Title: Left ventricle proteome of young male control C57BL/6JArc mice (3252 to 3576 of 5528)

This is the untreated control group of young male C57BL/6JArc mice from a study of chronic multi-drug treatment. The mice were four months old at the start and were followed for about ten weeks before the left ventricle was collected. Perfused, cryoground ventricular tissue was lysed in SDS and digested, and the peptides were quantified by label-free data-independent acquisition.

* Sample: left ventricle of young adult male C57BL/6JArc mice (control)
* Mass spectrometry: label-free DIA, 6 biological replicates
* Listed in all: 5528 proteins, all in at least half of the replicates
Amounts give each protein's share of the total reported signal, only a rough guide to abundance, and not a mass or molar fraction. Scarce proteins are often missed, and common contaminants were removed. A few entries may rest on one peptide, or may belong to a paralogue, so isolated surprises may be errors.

* Vesicle transport protein USE1 (Use1) [9.1 ppm]
* Sorting nexin-9 (Snx9) [9.1 ppm]
* Phosphoenolpyruvate carboxykinase [GTP], mitochondrial (Pck2) [9.1 ppm]
* Fatty acid synthase (Fasn) [9.1 ppm]
* Ras GTPase-activating protein-binding protein 2 (G3bp2) [9.1 ppm]
* rRNA methyltransferase 1, mitochondrial (Mrm1) [9.1 ppm]
* Integrin alpha-V (Itgav) [9.1 ppm]
* Splicing factor 3B subunit 6 (Sf3b6) [9.1 ppm, detected in 5 of 6]
* Amyloid beta precursor protein binding family B member 1 (Apbb1) [9.1 ppm]
* BRO1 domain-containing protein BROX (Brox) [9.1 ppm]
* Succinate dehydrogenase assembly factor 4, mitochondrial (Sdhaf4) [9 ppm]
* Glucose-6-phosphate 1-dehydrogenase X (G6pdx) [9 ppm]
* Junctional adhesion molecule B (Jam2) [9 ppm]
* Glucose-fructose oxidoreductase domain-containing protein 1 (Gfod1) [9 ppm]
* Tetratricopeptide repeat protein 7B (Ttc7b) [9 ppm]
* BRISC and BRCA1-A complex member 1 (Babam1) [9 ppm]
* Dynein light chain 1, cytoplasmic (Dynll1) [9 ppm, detected in 5 of 6]
* Inositol hexakisphosphate and diphosphoinositol-pentakisphosphate kinase 1 (Ppip5k1) [9 ppm]
* Serine/threonine-protein phosphatase 2A regulatory subunit B'' subunit delta (Ppp2r3d) [9 ppm]
* Schlafen family member 5 (Slfn5) [9 ppm]
* Amyloid beta precursor like protein 2 (Aplp2) [9 ppm]
* Endophilin-A2 (Sh3gl1) [9 ppm]
* Zinc finger protein ZPR1 (Zpr1) [9 ppm]
* Ubiquitin-associated domain-containing protein 2 (Ubac2) [9 ppm, detected in 4 of 6]
* ARF GTPase-activating protein GIT1 (Git1) [9 ppm]
* GDP-L-fucose synthase (Gfus) [9 ppm]
* WD repeat-containing protein 37 (Wdr37) [9 ppm]
* Nuclear pore complex protein Nup54 (Nup54) [9 ppm]
* Signal transducing adapter molecule 1 (Stam) [9 ppm]
* Tetratricopeptide repeat protein 39B (Ttc39b) [9 ppm, detected in 5 of 6]
* BLOC-1-related complex subunit 8 (Borcs8) [9 ppm]
* 5-aminolevulinate synthase, non-specific, mitochondrial (Alas1) [9 ppm]
* Arf-GAP with SH3 domain, ANK repeat and PH domain-containing protein 1 (Asap1) [9 ppm]
* Prostaglandin G/H synthase 1 (Ptgs1) [8.9 ppm]
* Bis(5'-adenosyl)-triphosphatase enpp4 (Enpp4) [8.9 ppm]
* Splicing regulator ARVCF (Arvcf) [8.9 ppm]
* Actin-binding LIM protein 3 (Ablim3) [8.9 ppm]
* CD9 antigen (Cd9) [8.9 ppm]
* Secretory carrier-associated membrane protein 4 (Scamp4) [8.9 ppm, detected in 5 of 6]
* Protoheme IX farnesyltransferase, mitochondrial (Cox10) [8.9 ppm]
* Apoptotic chromatin condensation inducer in the nucleus (Acin1) [8.9 ppm]
* Cyclic GMP-AMP phosphodiesterase SMPDL3A (Smpdl3a) [8.9 ppm]
* Amino acid transporter heavy chain SLC3A2 (Slc3a2) [8.9 ppm]
* Ig heavy chain V region 1-62-3 (Ighv1-62-3/Ighv1-72) [8.9 ppm]
* Adenosine deaminase (Ada) [8.8 ppm]
* Cyclin-dependent kinase 16 (Cdk16) [8.8 ppm]
* Fermitin family homolog 3 (Fermt3) [8.8 ppm]
* Pre-mRNA-processing factor 40 homolog A (Prpf40a) [8.8 ppm]
* Tether containing UBX domain for GLUT4 (Aspscr1) [8.8 ppm]
* GDP-fucose protein O-fucosyltransferase 2 (Pofut2) [8.8 ppm]
* H-2 class I histocompatibility antigen, K-B alpha chain (H2-K1) [8.7 ppm]
* Transcription elongation factor SPT5 (Supt5h) [8.7 ppm]
* Exportin-5 (Xpo5) [8.7 ppm, detected in 5 of 6]
* Nectin-2 (Nectin2) [8.7 ppm]
* Prolyl 4-hydroxylase subunit alpha-2 (P4ha2) [8.7 ppm]
* Large ribosomal subunit protein bL33m (Mrpl33) [8.7 ppm]
* E3 ubiquitin-protein ligase makorin-2 (Mkrn2) [8.7 ppm]
* Peroxisomal targeting signal 2 receptor (Pex7) [8.7 ppm]
* Very-long-chain (3R)-3-hydroxyacyl-CoA dehydratase 3 (Hacd3) [8.7 ppm]
* Receptor-type tyrosine-protein phosphatase mu (Ptprm) [8.7 ppm]
* Peptidyl-prolyl cis-trans isomerase FKBP5 (Fkbp5) [8.7 ppm]
* Trafficking protein particle complex subunit 1 (Trappc1) [8.7 ppm]
* Betaine--homocysteine S-methyltransferase 1 (Bhmt) [8.6 ppm]
* Sideroflexin-1 (Sfxn1) [8.6 ppm]
* Ran GTPase-activating protein 1 (Rangap1) [8.6 ppm]
* Ubiquitin-fold modifier 1 (Ufm1) [8.6 ppm]
* Glutamine amidotransferase-like class 1 domain-containing protein 1 (Gatd1) [8.6 ppm, detected in 5 of 6]
* Dolichyl-diphosphooligosaccharide--protein glycosyltransferase subunit MAGT1 (Magt1) [8.6 ppm]
* Mitochondrial adenyl nucleotide antiporter SLC25A24 (Slc25a24) [8.6 ppm]
* c-Myc-binding protein (Mycbp) [8.6 ppm, detected in 5 of 6]
* Long-chain fatty acid transport protein 4 (Slc27a4) [8.6 ppm]
* Nucleolar transcription factor 1 (Ubtf) [8.6 ppm]
* Beta-galactosidase (Glb1) [8.6 ppm]
* Hematopoietic lineage cell-specific protein (Hcls1) [8.6 ppm]
* Choline/ethanolamine kinase (Chkb) [8.6 ppm]
* NEDD8 ultimate buster 1 (Nub1) [8.6 ppm]
* Chromatin target of PRMT1 protein (Chtop) [8.6 ppm]
* Josephin-2 (Josd2) [8.6 ppm]
* Lysosomal acid glucosylceramidase (Gba1) [8.5 ppm]
* Stathmin (Stmn1) [8.5 ppm]
* Protein odr-4 homolog (Odr4) [8.5 ppm]
* ER membrane protein complex subunit 5 (Mmgt1) [8.5 ppm]
* Prolow-density lipoprotein receptor-related protein 1 (Lrp1) [8.5 ppm]
* HBS1-like protein (Hbs1l) [8.5 ppm]
* HCLS1-associated protein X-1 (Hax1) [8.5 ppm]
* Protein scribble homolog (Scrib) [8.5 ppm]
* CD63 antigen (Cd63) [8.5 ppm]
* Phosphatidylinositol 4-kinase type 2-alpha (Pi4k2a) [8.5 ppm]
* Translocation protein SEC63 homolog (Sec63) [8.4 ppm]
* Integrin alpha-5 (Itga5) [8.4 ppm]
* DnaJ homolog subfamily C member 16 (Dnajc16) [8.4 ppm]
* Uridine-cytidine kinase-like 1 (Uckl1) [8.4 ppm]
* Ribosome assembly protein METTL17, mitochondrial (Mettl17) [8.4 ppm]
* Nuclear pore complex protein Nup214 (Nup214) [8.4 ppm]
* Disheveled-associated activator of morphogenesis 1 (Daam1) [8.4 ppm]
* Ig lambda-1 chain C region (P01843) [8.4 ppm, detected in 5 of 6]
* WD repeat-containing and planar cell polarity effector protein fritz homolog (Wdpcp) [8.4 ppm, detected in 5 of 6]
* E3 SUMO-protein ligase RanBP2 (Ranbp2) [8.4 ppm]
* Bifunctional polynucleotide phosphatase/kinase (Pnkp) [8.4 ppm]
* Uricase (Uox) [8.4 ppm, detected in 5 of 6]
* Peroxisomal carnitine O-octanoyltransferase (Crot) [8.4 ppm]
* Eukaryotic translation initiation factor 4 gamma 3 (Eif4g3) [8.4 ppm]
* Matrix-remodeling-associated protein 7 (Mxra7) [8.4 ppm]
* Dynamin-3 (Dnm3) [8.4 ppm]
* Vacuole membrane protein 1 (Vmp1) [8.3 ppm]
* Structural maintenance of chromosomes protein 3 (Smc3) [8.3 ppm]
* Ribosomal protein S6 kinase alpha-5 (Rps6ka5) [8.3 ppm, detected in 4 of 6]
* Guanylate cyclase soluble subunit alpha-1 (Gucy1a1) [8.3 ppm]
* Transmembrane emp24 domain-containing protein 1 (Tmed1) [8.3 ppm]
* Chromodomain-helicase-DNA-binding protein 4 (Chd4) [8.3 ppm]
* Cyclin-Y (Ccny) [8.3 ppm]
* Rho guanine nucleotide exchange factor 6 (Arhgef6) [8.3 ppm]
* LYR motif-containing protein 9 (Lyrm9) [8.3 ppm]
* Tectonin beta-propeller repeat-containing protein 1 (Tecpr1) [8.2 ppm]
* Cytokine-like nuclear factor N-PAC (Glyr1) [8.2 ppm]
* Serine protease inhibitor A3M (Serpina3m) [8.2 ppm]
* Serine/arginine repetitive matrix protein 2 (Srrm2) [8.2 ppm]
* Autophagy-related protein 9A (Atg9a) [8.2 ppm]
* Protein archease (Zbtb8os) [8.2 ppm]
* Ras-related protein Rab-24 (Rab24) [8.2 ppm]
* Exocyst complex component 2 (Exoc2) [8.2 ppm]
* N-alpha-acetyltransferase 35, NatC auxiliary subunit (Naa35) [8.2 ppm]
* Apolipoprotein M (Apom) [8.2 ppm]
* Calcium/calmodulin-dependent protein kinase type 1 (Camk1) [8.2 ppm]
* Junctional adhesion molecule C (Jam3) [8.2 ppm]
* Large ribosomal subunit protein P1 (Rplp1) [8.2 ppm, detected in 3 of 6]
* Mitochondrial ribosome-associated GTPase 1 (Mtg1) [8.1 ppm]
* Beta-hexosaminidase subunit beta (Hexb) [8.1 ppm]
* Signal transducer and activator of transcription 5A (Stat5a) [8.1 ppm]
* Eukaryotic translation initiation factor 2 subunit 3, Y-linked (Eif2s3y) [8.1 ppm]
* Uridine diphosphate glucose pyrophosphatase NUDT14 (Nudt14) [8.1 ppm]
* RCC1-like G exchanging factor-like protein (Rcc1l) [8.1 ppm]
* Leucine-rich repeat-containing protein 2 (Lrrc2) [8.1 ppm]
* Reticulocalbin-2 (Rcn2) [8.1 ppm]
* Heat shock 70 kDa protein 12A (Hspa12a) [8.1 ppm]
* 8-oxo-dGDP phosphatase NUDT18 (Nudt18) [8.1 ppm]
* Oxidation resistance protein 1 (Oxr1) [8.1 ppm]
* Vacuolar protein sorting-associated protein 4B (Vps4b) [8.1 ppm]
* 4-hydroxybenzoate polyprenyltransferase, mitochondrial (Coq2) [8.1 ppm]
* Sodium-dependent phosphate transporter 2 (Slc20a2) [8.1 ppm]
* BLOC-1-related complex subunit 6 (Borcs6) [8.1 ppm]
* Translation initiation factor eIF2B subunit epsilon (Eif2b5) [8 ppm]
* Sorting nexin-1 (Snx1) [8 ppm]
* E3 ubiquitin-protein ligase TRIM47 (Trim47) [8 ppm]
* ATP-citrate synthase (Acly) [8 ppm]
* GDH/6PGL endoplasmic bifunctional protein (H6pd) [8 ppm]
* Sterol 26-hydroxylase, mitochondrial (Cyp27a1) [8 ppm]
* Syntaxin-6 (Stx6) [8 ppm]
* Coagulation factor XII (F12) [8 ppm]
* Syntaxin-17 (Stx17) [8 ppm]
* Beta-hexosaminidase subunit alpha (Hexa) [8 ppm]
* Endonuclease domain-containing 1 protein (Endod1) [8 ppm]
* Twisted gastrulation protein homolog 1 (Twsg1) [8 ppm]
* Solute carrier family 25 member 36 (Slc25a36) [8 ppm, detected in 5 of 6]
* Cold-inducible RNA-binding protein (Cirbp) [8 ppm]
* Protein PRRC2A (Prrc2a) [7.9 ppm]
* DENN domain-containing protein 10 (Dennd10) [7.9 ppm]
* RNA cytosine C(5)-methyltransferase NSUN2 (Nsun2) [7.9 ppm]
* Signal peptidase complex subunit 1 (Spcs1) [7.9 ppm]
* Lymphocyte antigen 6E (Ly6e) [7.9 ppm, detected in 4 of 6]
* Protein-L-histidine N-pros-methyltransferase (Mettl9) [7.9 ppm]
* Solute carrier family 15 member 4 (Slc15a4) [7.9 ppm, detected in 5 of 6]
* Alpha-protein kinase 3 (Alpk3) [7.9 ppm]
* TBC1 domain family member 9B (Tbc1d9b) [7.9 ppm]
* rRNA methyltransferase 3, mitochondrial (Mrm3) [7.9 ppm]
* Transmembrane protein 106B (Tmem106b) [7.9 ppm]
* Etoposide-induced protein 2.4 (Ei24) [7.9 ppm, detected in 5 of 6]
* Optineurin (Optn) [7.9 ppm]
* Beta-arrestin-1 (Arrb1) [7.9 ppm]
* Serine/threonine-protein phosphatase 2A 56 kDa regulatory subunit gamma isoform (Ppp2r5c) [7.9 ppm]
* Importin subunit alpha-1 (Kpna2) [7.9 ppm]
* Serine/arginine-rich splicing factor 6 (Srsf6) [7.8 ppm]
* Bcl-2-associated transcription factor 1 (Bclaf1) [7.8 ppm]
* Protein RCC2 (Rcc2) [7.8 ppm]
* Quinone oxidoreductase-like protein 1 (Cryzl1) [7.8 ppm]
* Ribosomal L1 domain-containing protein 1 (Rsl1d1) [7.8 ppm]
* NmrA-like family domain-containing protein 1 (Nmral1) [7.8 ppm, detected in 5 of 6]
* HIG1 domain family member 1A, mitochondrial (Higd1a) [7.8 ppm, detected in 5 of 6]
* Guanine nucleotide-binding protein subunit alpha-12 (Gna12) [7.8 ppm]
* Serine/threonine-protein kinase N1 (Pkn1) [7.8 ppm]
* Synaptojanin-1 (Synj1) [7.8 ppm]
* Superkiller complex protein 8 (Skic8) [7.8 ppm]
* Pro-cathepsin H (Ctsh) [7.8 ppm]
* Immunoglobulin kappa chain variable 12-41 (Igkv12-41) [7.8 ppm]
* SUMO-activating enzyme subunit 1 (Sae1) [7.8 ppm]
* Cell division cycle and apoptosis regulator protein 1 (Ccar1) [7.8 ppm]
* Mannose-P-dolichol utilization defect 1 protein (Mpdu1) [7.7 ppm]
* GPI-anchor transamidase (Pigk) [7.7 ppm, detected in 5 of 6]
* Prostaglandin F2 receptor negative regulator (Ptgfrn) [7.7 ppm]
* CDK5 regulatory subunit-associated protein 3 (Cdk5rap3) [7.7 ppm]
* Lysine-specific histone demethylase 1A (Kdm1a) [7.7 ppm, detected in 5 of 6]
* Interferon-induced very large GTPase 1 (Gvin1) [7.7 ppm]
* Rab GTPase-activating protein 1 (Rabgap1) [7.7 ppm]
* Guanine nucleotide-binding protein G(o) subunit alpha (Gnao1) [7.7 ppm]
* Trafficking protein particle complex subunit 11 (Trappc11) [7.7 ppm]
* Conserved oligomeric Golgi complex subunit 5 (Cog5) [7.7 ppm]
* 5'-AMP-activated protein kinase catalytic subunit alpha-1 (Prkaa1) [7.6 ppm]
* rRNA methyltransferase 2, mitochondrial (Mrm2) [7.6 ppm]
* Adenine nucleotide translocase lysine N-methyltransferase (Antkmt) [7.6 ppm]
* Serine/threonine-protein phosphatase 6 regulatory subunit 2 (Ppp6r2) [7.6 ppm]
* Coiled-coil domain-containing protein 22 (Ccdc22) [7.6 ppm]
* ATP-dependent RNA helicase DHX30 (Dhx30) [7.6 ppm]
* Sarcosine dehydrogenase, mitochondrial (Sardh) [7.6 ppm]
* Multidrug resistance-associated protein 1 (Abcc1) [7.6 ppm]
* BAG family molecular chaperone regulator 1 (Bag1) [7.6 ppm]
* Peptidyl-prolyl cis-trans isomerase NIMA-interacting 4 (Pin4) [7.6 ppm]
* Heme-binding protein 1 (Hebp1) [7.6 ppm]
* 5'-3' exonuclease PLD3 (Pld3) [7.6 ppm]
* DDB1- and CUL4-associated factor 6 (Dcaf6) [7.6 ppm]
* Replication protein A 70 kDa DNA-binding subunit (Rpa1) [7.6 ppm]
* Methylosome protein WDR77 (Wdr77) [7.6 ppm]
* Ephrin type-A receptor 4 (Epha4) [7.6 ppm]
* Histone H2A type 2-B (H2ac21) [7.6 ppm]
* Pleckstrin homology domain-containing family M member 2 (Plekhm2) [7.6 ppm]
* ADP-ribosylation factor-binding protein GGA2 (Gga2) [7.6 ppm]
* Protein ELYS (Ahctf1) [7.6 ppm, detected in 5 of 6]
* Carboxypeptidase N catalytic chain (Cpn1) [7.6 ppm]
* ELMO domain-containing protein 2 (Elmod2) [7.6 ppm]
* Ubiquitin-protein ligase E3C (Ube3c) [7.6 ppm]
* DNA polymerase subunit gamma-2 (Polg2) [7.5 ppm]
* Succinate dehydrogenase assembly factor 3, mitochondrial (Sdhaf3) [7.5 ppm]
* Glycerol-3-phosphate acyltransferase 3 (Gpat3) [7.5 ppm]
* Hydroxymethylglutaryl-CoA synthase, cytoplasmic (Hmgcs1) [7.5 ppm]
* Antiviral innate immune response receptor RIG-I (Rigi) [7.5 ppm]
* Mannosyl-oligosaccharide glucosidase (Mogs) [7.5 ppm]
* Epidermal growth factor receptor (Egfr) [7.5 ppm]
* Tyrosine-protein kinase BAZ1B (Baz1b) [7.5 ppm]
* Serine/threonine-protein phosphatase 2A 55 kDa regulatory subunit B delta isoform (Ppp2r2d) [7.5 ppm]
* Translation initiation factor eIF2B subunit alpha (Eif2b1) [7.5 ppm]
* Dedicator of cytokinesis protein 6 (Dock6) [7.5 ppm]
* Tumor protein p63-regulated gene 1-like protein (Tprg1l) [7.5 ppm]
* Galectin-related protein (Lgalsl) [7.4 ppm]
* Pro-interleukin-16 (Il16) [7.4 ppm]
* GTP-binding protein 1 (Gtpbp1) [7.4 ppm]
* Protein FAM241B (Fam241b) [7.4 ppm]
* SWI/SNF-related matrix-associated actin-dependent regulator of chromatin subfamily A member 5 (Smarca5) [7.4 ppm]
* Cytochrome P450 2D11 (Cyp2d11) [7.4 ppm]
* Complement factor D (Cfd) [7.4 ppm]
* Pikachurin (Egflam) [7.4 ppm, detected in 4 of 6]
* Transforming growth factor-beta-induced protein ig-h3 (Tgfbi) [7.4 ppm]
* Protein argonaute-3 (Ago3) [7.4 ppm]
* DnaJ homolog subfamily A member 1 (Dnaja1) [7.4 ppm]
* Sarcoplasmic/endoplasmic reticulum calcium ATPase 3 (Atp2a3) [7.4 ppm]
* Ig kappa chain V-IV region S107B (P01680) [7.4 ppm]
* Secretory carrier-associated membrane protein 2 (Scamp2) [7.4 ppm]
* Transforming growth factor beta-1-induced transcript 1 protein (Tgfb1i1) [7.4 ppm]
* Major facilitator superfamily domain-containing protein 3 (Mfsd3) [7.4 ppm]
* Ribose-phosphate pyrophosphokinase 2 (Prps2) [7.3 ppm]
* Vacuolar protein sorting-associated protein 33B (Vps33b) [7.3 ppm]
* Mechanosensitive cation channel TMEM63B (Tmem63b) [7.3 ppm]
* UAP56-interacting factor (Fyttd1) [7.3 ppm]
* Cytochrome c oxidase assembly protein COX19 (Cox19) [7.3 ppm]
* TBC1 domain family member 5 (Tbc1d5) [7.3 ppm]
* Threonylcarbamoyl-AMP synthase (Yrdc) [7.3 ppm]
* Platelet factor 4 (Pf4) [7.3 ppm]
* NAD-capped RNA hydrolase NUDT12 (Nudt12) [7.3 ppm]
* Ubiquitin-conjugating enzyme E2 H (Ube2h) [7.3 ppm]
* Cardiac-enriched FHL2-interacting protein (CEFIP) [7.3 ppm]
* Microtubule-associated tumor suppressor candidate 2 homolog (Mtus2) [7.3 ppm]
* 3',5'-cyclic-AMP phosphodiesterase 4A (Pde4a) [7.3 ppm]
* Glutathione S-transferase theta-3 (Gstt3) [7.3 ppm]
* Glycine N-methyltransferase (Gnmt) [7.3 ppm, detected in 4 of 6]
* Ig heavy chain V-III region J606 (P01801) [7.2 ppm]
* Phosphoribosylformylglycinamidine synthase (Pfas) [7.2 ppm]
* Spondin-1 (Spon1) [7.2 ppm]
* Splicing factor 3A subunit 3 (Sf3a3) [7.2 ppm]
* TOM1-like protein 1 (Tom1l1) [7.2 ppm]
* E3 ubiquitin/ISG15 ligase TRIM25 (Trim25) [7.2 ppm]
* Biogenesis of lysosome-related organelles complex 1 subunit 3 (Bloc1s3) [7.2 ppm]
* Protein transport protein Sec23B (Sec23b) [7.2 ppm]
* Carbonyl reductase [NADPH] 3 (Cbr3) [7.2 ppm, detected in 5 of 6]
* X-ray repair cross-complementing protein 5 (Xrcc5) [7.2 ppm]
* Vacuolar protein sorting-associated protein 37C (Vps37c) [7.2 ppm]
* Acetyl-CoA acetyltransferase, cytosolic (Acat2) [7.2 ppm]
* Adaptin ear-binding coat-associated protein 2 (Necap2) [7.2 ppm]
* Ephrin-B3 (Efnb3) [7.2 ppm]
* Protein Z-dependent protease inhibitor (Serpina10) [7.2 ppm]
* Rab3 GTPase-activating protein non-catalytic subunit (Rab3gap2) [7.2 ppm]
* Integrin beta-1-binding protein 2 (Itgb1bp2) [7.2 ppm]
* Interferon-induced 35 kDa protein homolog (Ifi35) [7.2 ppm]
* Coiled-coil domain-containing protein 9 (Ccdc9) [7.2 ppm]
* Tripartite motif-containing protein 3 (Trim3) [7.2 ppm]
* LYR motif-containing protein 1 (Lyrm1) [7.2 ppm]
* RalBP1-associated Eps domain-containing protein 2 (Reps2) [7.1 ppm, detected in 5 of 6]
* Striatin-4 (Strn4) [7.1 ppm]
* Thioredoxin domain-containing protein 15 (Txndc15) [7.1 ppm]
* Serine/threonine-protein phosphatase 6 regulatory ankyrin repeat subunit A (Ankrd28) [7.1 ppm]
* Selenocysteine lyase (Scly) [7.1 ppm]
* Protein N-terminal glutamine amidohydrolase (Ntaq1) [7.1 ppm]
* Protein spinster homolog 1 (Spns1) [7.1 ppm]
* Pirin (Pir) [7.1 ppm]
* Protein fem-1 homolog A-A (Fem1aa) [7.1 ppm, detected in 4 of 6]
* Serine/threonine-protein kinase N2 (Pkn2) [7.1 ppm]
* Transmembrane protein 69 (Tmem69) [7.1 ppm, detected in 5 of 6]
* Diphthine methyl ester synthase (Dph5) [7.1 ppm, detected in 5 of 6]
* Reticulophagy regulator 3 (Retreg3) [7.1 ppm]
* N-acetylglucosamine-6-phosphate deacetylase (Amdhd2) [7.1 ppm]
* Mitochondrial basic amino acids transporter (Slc25a29) [7 ppm]
* Solute carrier family 49 member 4 (Slc49a4) [7 ppm, detected in 5 of 6]
* cGMP-dependent 3',5'-cyclic phosphodiesterase (Pde2a) [7 ppm]
* AH receptor-interacting protein (Aip) [7 ppm]
* Tyrosine-protein kinase SYK (Syk) [7 ppm]
* Complement C1q and tumor necrosis factor-related protein 9 (C1qtnf9) [7 ppm]
* Glutamine--fructose-6-phosphate aminotransferase [isomerizing] 1 (Gfpt1) [7 ppm]
* AP-1 complex subunit sigma-2 (Ap1s2) [7 ppm]
* Leiomodin-3 (Lmod3) [7 ppm]
* Large ribosomal subunit protein eL37 (Rpl37) [7 ppm]
* Ig kappa chain V-III region PC 3741/TEPC 111 (P01660) [7 ppm, detected in 3 of 6]
* Signal transducing adapter molecule 2 (Stam2) [7 ppm]
* Heterogeneous nuclear ribonucleoprotein L-like (Hnrnpll) [7 ppm]
* Sodium channel protein type 5 subunit alpha (Scn5a) [6.9 ppm]
* Nitric oxide synthase 3 (Nos3) [6.9 ppm]
* Coagulation factor IX (F9) [6.9 ppm, detected in 5 of 6]
* Protein diaphanous homolog 2 (Diaph2) [6.9 ppm]
* Phosphatidylinositol 5-phosphate 4-kinase type-2 beta (Pip4k2b) [6.9 ppm]
* Proliferating cell nuclear antigen (Pcna) [6.9 ppm]
* Mitochondrial inner membrane protease subunit 2 (Immp2l) [6.9 ppm]
* CUE domain-containing protein 2 (Cuedc2) [6.9 ppm]
* Histone-binding protein RBBP4 (Rbbp4) [6.9 ppm]
* Protein MON2 homolog (Mon2) [6.9 ppm]
* COX assembly mitochondrial protein homolog (Cmc1) [6.9 ppm]
* RNA-binding motif, single-stranded-interacting protein 1 (Rbms1) [6.9 ppm, detected in 5 of 6]
* Adenylate kinase isoenzyme 6 (Ak6) [6.9 ppm, detected in 5 of 6]
* Ras-related protein Rab-8B (Rab8b) [6.9 ppm]
* GRB2-associated-binding protein 1 (Gab1) [6.9 ppm]